## Plasma proteome of children with and without severe SARS-CoV-2 disease

Citrated venous blood plasma was collected from healthy children before the pandemic and from children in intensive care with either multisystem inflammatory syndrome (MIS-C) or acute respiratory distress syndrome (ARDS) caused by SARS-CoV-2 infection. The plasma was not depleted of abundant proteins. For biosafety it was inactivated in TRIzol, then proteins were extracted, digested with trypsin and quantified by label-free SWATH mass spectrometry. The samples from all three groups are combined here to describe what child plasma contains.

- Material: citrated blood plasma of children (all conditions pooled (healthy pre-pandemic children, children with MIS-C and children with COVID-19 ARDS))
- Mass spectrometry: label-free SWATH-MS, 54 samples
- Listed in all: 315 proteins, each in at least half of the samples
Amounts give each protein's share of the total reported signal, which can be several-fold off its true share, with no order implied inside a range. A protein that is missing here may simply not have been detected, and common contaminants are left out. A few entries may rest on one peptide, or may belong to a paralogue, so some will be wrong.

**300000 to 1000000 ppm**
ALB.

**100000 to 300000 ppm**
FGA.

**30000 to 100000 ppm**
A2M; HP; TF.

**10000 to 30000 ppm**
A1BG; AHSG; C3; F2; FGB; IGHA1; IGKV3-20; SERPINA1; VTN.

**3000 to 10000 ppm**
AMBP; APOA1; APOB; APOC3; APOH; CFB; CFH; CFI; CLU; CP; FGG; GC; IGHG2; IGHG4; IGHM; IGKV3-15; IGKV4-1; KNG1; P0DOX5 (Immunoglobulin gamma-1 heavy chain); P0DOX8 (Immunoglobulin lambda-1 light chain); TTR.

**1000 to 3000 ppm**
APCS; APOA4; APOD; APOE; APOM; AZGP1; C1S; C6; C9; FBLN1.
FN1; HPX; HRG; IGHG3; IGKV2-30; IGKV3D-20; IGLC3; IGLV3-19; ITIH1; ITIH2.
ITIH4; JCHAIN; KLKB1; LUM; ORM1; PLG; SERPINA3; SERPINC1; SERPINF2.

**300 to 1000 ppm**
AFM; AGT; APOA2; C1R; C4BPA; C5; C7; C8A; C8B; CD5L; CFHR2; CFP; CPAMD8; ECM1; GSN; IGHV3-64; IGHV5-51; IGKV1-33; IGKV2D-40; IGKV6-21; IGLV3-21; IGLV3-27; ITIH3; LGALS3BP; LRG1; PGLYRP2; PROS1.
RBP4; SAA4; SERPING1; VWF.

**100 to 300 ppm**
APOC1; APOF; APOL1; ATRN; C1QB; C1QC; C2; C8G; CD14; CFHR1; CFHR4; CFHR5.
CLEC3B; CPB2; F10; F12; F13B; F9; FCGBP; FCGR3A; FCN2; HABP2; HBA1; HBB.
HPR; HSPG2; ICAM1; IGF2; IGFBP3; IGHA2; IGHV3-66; IGLV1-40; IGLV1-51; LCP1; LPA; MASP1.
P0DOX3 (Immunoglobulin delta heavy chain); P0DOX7 (Immunoglobulin kappa light chain); PF4; PON1; PPBP; PPIA; PRG4; SAA1; SAA2; SELENOP; SERPINA6; SERPINF1.
THBS1; VCAM1.

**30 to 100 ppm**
ADAMTS13; ADAMTSL2; APOC2; C1QA; C1RL; C4B; CD44; CDC73.
CDH13; CDH5; CNDP1; COLEC11; COMP; CPN1; CPN2; CRP.
EFEMP1; F11; F5; FCN3; FETUB; FGL1; GLIPR2; GPLD1.
HEG1; HGFAC; HSPA5; IGF1; IGFALS; IGFBP2; IGFBP5; IGHV1-2.
IGHV2-26; IGHV3-13; IGHV3-15; IGHV3-49; IGHV4-34; IGKJ1; IGKV1-6; IGKV2-24.
IGKV3-11; IGKV3D-15; IGLV4-69; IGLV5-39; IGLV7-46; LBP; LCAT; LILRA3.
MASP2; MEGF8; MST1; NUCB1; ORM2; P0DOX2 (Immunoglobulin alpha-2 heavy chain); P0DOX4 (Immunoglobulin epsilon heavy chain); PCSK9.
PLD5; PLXDC2; S100A9; SERPINA10; SERPIND1; SHBG; SOD3; TNXB.
VASN.

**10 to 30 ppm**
ABCF1; ADAMTSL4; ADH1B; ALDOB; ANGPTL3; APOC4; B2M; BST1; BTD; C4BPB; CDH2; CFD; CILP2; CST3; DBH; DHX9; EGFR; F13A1; F7; FBN1; FLAD1; FLNA; FTL; GALNT2; GPX3; HSP90AA1; ICOSLG; IGFBP4; IGFBP6.
IGFBP7; IGHV1-18; IGHV1-24; IGHV1-69D; IGHV3-20; IGHV3-43; IGHV3-43D; IGHV3-74; IGKV1-16; IGKV1-27; IGLC6; IGLC7; IGLV1-36; IGLV10-54; ITGB1; KDM4C; LAMA2; LAMB4; LRP1; LYVE1; LYZ; MANSC1; MBL2; MGP; MIF; MINPP1; MT1G; P4HB; PLTP.
PRKCSH; PROC; PTGDS; PVR; QSOX1; RAP1B; RARRES2; RC3H1; S100A8; SELL; SERPINA4; SERPINA7; SIRPB1; SPP1; TLN1; TMEM25; UBTF.

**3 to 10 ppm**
ADGRG2; AFP; ANGPTL6; ANO6; ANPEP; DEFA3; FAM3C; GP1BA; GRN; IGFBP1; IGHV3-7; IGKV1D-16.
IGLV8-61; IL1RAP; INHBE; LDHB; LTBP1; MMP2; NFASC; NRP1; OIT3; P2RY13; PI16; PIGR.
PZP; RNASE1; SMG5; TGFBI; TNC.

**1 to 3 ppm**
WARS1.

Albumin tops the list, followed by fibrinogen, alpha-2-macroglobulin, serotransferrin and haptoglobin, the classic high-abundance plasma proteins. Fibrinogen chains rank high because citrated plasma is anticoagulated rather than clotted. Immunoglobulin chains, complement components, apolipoproteins and protease inhibitors make up much of the rest, while cellular or leakage proteins such as S100-A8, integrin beta-1 and neutrophil defensin 3 are found only at trace levels. The values are each protein's share of the summed signal intensity, not absolute concentrations.